## Pseudomonas aeruginosa PA1887 Secreted protein

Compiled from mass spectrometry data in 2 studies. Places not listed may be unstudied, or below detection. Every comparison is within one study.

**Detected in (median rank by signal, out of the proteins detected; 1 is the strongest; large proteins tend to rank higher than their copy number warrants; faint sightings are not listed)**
* cultured cells; no. 2300 of 4100 (1 study)

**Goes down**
* oxaborole-resistant mutant 5 vs wild type — Pseudomonas aeruginosa cultured in LB medium to early stationary phase — quantified only in Wild type (n=4)
* oxaborole-resistant mutant 7 vs wild type — Pseudomonas aeruginosa cultured in LB medium to early stationary phase — quantified only in Wild type (n=4)
* oxaborole-resistant mutant 11 vs wild type — Pseudomonas aeruginosa cultured in LB medium to early stationary phase — quantified only in Wild type (n=4)